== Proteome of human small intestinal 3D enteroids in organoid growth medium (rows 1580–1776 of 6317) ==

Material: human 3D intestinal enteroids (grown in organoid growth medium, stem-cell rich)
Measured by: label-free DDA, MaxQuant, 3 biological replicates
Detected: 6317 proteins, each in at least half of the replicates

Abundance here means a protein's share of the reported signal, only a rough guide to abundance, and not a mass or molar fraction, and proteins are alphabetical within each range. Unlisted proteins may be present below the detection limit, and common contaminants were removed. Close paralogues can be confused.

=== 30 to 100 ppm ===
gene_name,name
AARS2,"Alanine--tRNA ligase, mitochondrial"
ABI1,Abl interactor 1
ACP1,Low molecular weight phosphotyrosine protein phosphatase
ACSS1,"Acetyl-coenzyme A synthetase 2-like, mitochondrial"
ADSL,Adenylosuccinate lyase
ANKLE2,Ankyrin repeat and LEM domain-containing protein 2
ANXA13,Annexin A13
AP1M2,AP-1 complex subunit mu-2
ARHGEF16,Rho guanine nucleotide exchange factor 16
ATAD1,Outer mitochondrial transmembrane helix translocase
ATXN10,Ataxin-10
BLMH,Bleomycin hydrolase
BOLA2,BolA-like protein 2
CA12,Carbonic anhydrase 12
CALD1,Caldesmon
CCDC51,Mitochondrial potassium channel
CCDC6,Coiled-coil domain-containing protein 6
CD151,CD151 antigen
CDV3,Protein CDV3 homolog
CELF1,CUGBP Elav-like family member 1
CEMIP,Cell migration-inducing and hyaluronan-binding protein
CEP164,Centrosomal protein of 164 kDa
CHCHD2/CHCHD2P9,Coiled-coil-helix-coiled-coil-helix domain-containing protein 2
CHID1,Chitinase domain-containing protein 1
CIAPIN1,Anamorsin
CIRBP,Cold-inducible RNA-binding protein
CKB,Creatine kinase B-type
CLPP,"ATP-dependent Clp protease proteolytic subunit, mitochondrial"
CLUH,Clustered mitochondria protein homolog
CNBP,CCHC-type zinc finger nucleic acid binding protein
COA3,"Cytochrome c oxidase assembly factor 3 homolog, mitochondrial"
COASY,Bifunctional coenzyme A synthase
CRKL,Crk-like protein
CSNK1A1,Casein kinase I isoform alpha
CSNK2B,Casein kinase II subunit beta
CUL1,Cullin-1
CUL4A,Cullin-4A
CYB5R2,NADH-cytochrome b5 reductase 2
DAP3,Small ribosomal subunit protein mS29
DCPS,m7GpppX diphosphatase
DDX19A,ATP-dependent RNA helicase DDX19A
DDX23,Probable ATP-dependent RNA helicase DDX23
DDX39A,ATP-dependent RNA helicase DDX39A
DDX42,ATP-dependent RNA helicase DDX42
DHRS4,Dehydrogenase/reductase SDR family member 4
DHRS7,Dehydrogenase/reductase SDR family member 7
DNAJC8,DnaJ homolog subfamily C member 8
DRG1,Developmentally-regulated GTP-binding protein 1
ECM1,Extracellular matrix protein 1
EIF2B4,Translation initiation factor eIF2B subunit delta
EIF3J,Eukaryotic translation initiation factor 3 subunit J
F11R,Junctional adhesion molecule A
FAM118B,Protein FAM118B
FAT1,Protocadherin Fat 1
FIS1,Mitochondrial fission 1 protein
FUCA2,Plasma alpha-L-fucosidase
FXR2,RNA-binding protein FXR2
GAK,Cyclin-G-associated kinase
GGCT,Gamma-glutamylcyclotransferase
GMFB,Glia maturation factor beta
GMPR2,GMP reductase 2
GNG12,Guanine nucleotide-binding protein G(I)/G(S)/G(O) subunit gamma-12
GOLGA4,Golgin subfamily A member 4
GRSF1,G-rich sequence factor 1
GSDMA,Gasdermin-A
GSTM4,Glutathione S-transferase Mu 4
GUSB,Beta-glucuronidase
GYS1,"Glycogen [starch] synthase, muscle"
HAT1,Histone acetyltransferase type B catalytic subunit
HEBP1,Heme-binding protein 1
HM13,Signal peptide peptidase
HMBS,Porphobilinogen deaminase
IDH3G,"Isocitrate dehydrogenase [NAD] subunit gamma, mitochondrial"
ISOC1,Isochorismatase domain-containing protein 1
ITPA,Inosine triphosphate pyrophosphatase
ITPR2,"Inositol 1,4,5-trisphosphate-gated calcium channel ITPR2"
KDM1A,Lysine-specific histone demethylase 1A
KIAA2013,Uncharacterized protein KIAA2013
KRAS,GTPase KRas
LAMC2,Laminin subunit gamma-2
LGMN,Legumain
LSM7,U6 snRNA-associated Sm-like protein LSm7
LUC7L3,Luc7-like protein 3
LYPLA1,Acyl-protein thioesterase 1
MAGT1,Dolichyl-diphosphooligosaccharide--protein glycosyltransferase subunit MAGT1
MAP2K1,Dual specificity mitogen-activated protein kinase kinase 1
MAVS,Mitochondrial antiviral-signaling protein
MCCC1,"Methylcrotonoyl-CoA carboxylase subunit alpha, mitochondrial"
MGST1,Microsomal glutathione S-transferase 1
MMS19,MMS19 nucleotide excision repair protein homolog
MMUT,"Methylmalonyl-CoA mutase, mitochondrial"
MRPL37,Large ribosomal subunit protein mL37
MRPS31,Small ribosomal subunit protein mS31
MRPS34,Small ribosomal subunit protein mS34
MSMO1,Methylsterol monooxygenase 1
MTHFD1L,"Monofunctional C1-tetrahydrofolate synthase, mitochondrial"
NAA10,N-alpha-acetyltransferase 10
NAE1,NEDD8-activating enzyme E1 regulatory subunit
NAXE,NAD(P)H-hydrate epimerase
NDUFA4,Cytochrome c oxidase subunit NDUFA4
NDUFB4,NADH dehydrogenase [ubiquinone] 1 beta subcomplex subunit 4
NDUFB9,NADH dehydrogenase [ubiquinone] 1 beta subcomplex subunit 9
NDUFS8,"NADH dehydrogenase [ubiquinone] iron-sulfur protein 8, mitochondrial"
NHLRC2,NHL repeat-containing protein 2
NIPSNAP2,Protein NipSnap homolog 2
NOC4L,Nucleolar complex protein 4 homolog
NSFL1C,NSFL1 cofactor p47
NUP160,Nuclear pore complex protein Nup160
PCYT2,Ethanolamine-phosphate cytidylyltransferase
PDCD4,Programmed cell death protein 4
PDS5A,Sister chromatid cohesion protein PDS5 homolog A
PGM3,Phosphoacetylglucosamine mutase
PKN2,Serine/threonine-protein kinase N2
PLEK2,Pleckstrin-2
PLEKHA6,Pleckstrin homology domain-containing family A member 6
PLP2,Proteolipid protein 2
PMM2,Phosphomannomutase 2
POLR2A,DNA-directed RNA polymerase II subunit RPB1
PPME1,Protein phosphatase methylesterase 1
PPP1R12A,Protein phosphatase 1 regulatory subunit 12A
PPP1R1B,Protein phosphatase 1 regulatory subunit 1B
PREB,Guanine nucleotide-exchange factor SEC12
PRKAG1,5'-AMP-activated protein kinase subunit gamma-1
PRKRA,Interferon-inducible double-stranded RNA-dependent protein kinase activator A
PRPSAP2,Phosphoribosyl pyrophosphate synthase-associated protein 2
PRRC2C,Protein PRRC2C
PRXL2A,Peroxiredoxin-like 2A
PSIP1,PC4 and SFRS1-interacting protein
PSMB6,Proteasome subunit beta type-6
PTBP3,Polypyrimidine tract-binding protein 3
PTPN11,Tyrosine-protein phosphatase non-receptor type 11
PWP2,Periodic tryptophan protein 2 homolog
PYCR2,Pyrroline-5-carboxylate reductase 2
QDPR,Dihydropteridine reductase
RAB25,Ras-related protein Rab-25
RAVER1,Ribonucleoprotein PTB-binding 1
REEP5,Receptor expression-enhancing protein 5
RPA2,Replication protein A 32 kDa subunit
RRAS,Ras-related protein R-Ras
RTTN,Rotatin
SAMHD1,Deoxynucleoside triphosphate triphosphohydrolase SAMHD1
SCAMP2,Secretory carrier-associated membrane protein 2
SDHC,"Succinate dehydrogenase cytochrome b560 subunit, mitochondrial"
SEC11A,Signal peptidase complex catalytic subunit SEC11A
SEC23IP,SEC23-interacting protein
SEPTIN10,Septin-10
SF3B4,Splicing factor 3B subunit 4
SKIC2,Superkiller complex protein 2
SKIC3,Superkiller complex protein 3
SKIC8,Superkiller complex protein 8
SMARCA4,SWI/SNF-related matrix-associated actin-dependent regulator of chromatin subfamily A member 4
SMU1,WD40 repeat-containing protein SMU1
SNRPF,Small nuclear ribonucleoprotein F
SNX2,Sorting nexin-2
SNX9,Sorting nexin-9
SON,Protein SON
SPATS2L,SPATS2-like protein
SRM,Spermidine synthase
SRRM1,Serine/arginine repetitive matrix protein 1
SRSF5,Serine/arginine-rich splicing factor 5
STAT1,Signal transducer and activator of transcription 1-alpha/beta
STK24,Serine/threonine-protein kinase 24
STRN,Striatin
STX7,Syntaxin-7
SYAP1,Synapse-associated protein 1
SYNGR2,Synaptogyrin-2
TACO1,Translational activator of cytochrome c oxidase 1
TACSTD2,Tumor-associated calcium signal transducer 2
TBCB,Tubulin-folding cofactor B
TCEA1,Transcription elongation factor A protein 1
TFAM,"Transcription factor A, mitochondrial"
TGM2,Protein-glutamine gamma-glutamyltransferase 2
TIAL1,Nucleolysin TIAR
TJP3,Tight junction protein ZO-3
TMED3,Transmembrane emp24 domain-containing protein 3
TMEM109,Voltage-gated monoatomic cation channel TMEM109
TMTC4,Protein O-mannosyl-transferase TMTC4
TNPO3,Transportin-3
TOR1AIP1,Torsin-1A-interacting protein 1
TRIM16,Tripartite motif-containing protein 16
TRIM29,Tripartite motif-containing protein 29
TRIP10,Cdc42-interacting protein 4
TRMT10C,tRNA methyltransferase 10 homolog C
TRMT112,Multifunctional methyltransferase subunit TRM112-like protein
TSNAX,Translin-associated protein X
TTN,Titin
TXNIP,Thioredoxin-interacting protein
UCHL5,Ubiquitin carboxyl-terminal hydrolase isozyme L5
UFM1,Ubiquitin-fold modifier 1
VAMP3,Vesicle-associated membrane protein 3
VIM,Vimentin
VPS13C,Intermembrane lipid transfer protein VPS13C
WASHC5,WASH complex subunit 5
WDR11,WD repeat-containing protein 11
WNK3,Serine/threonine-protein kinase WNK3
YARS2,"Tyrosine--tRNA ligase, mitochondrial"
ZC3HAV1,Zinc finger CCCH-type antiviral protein 1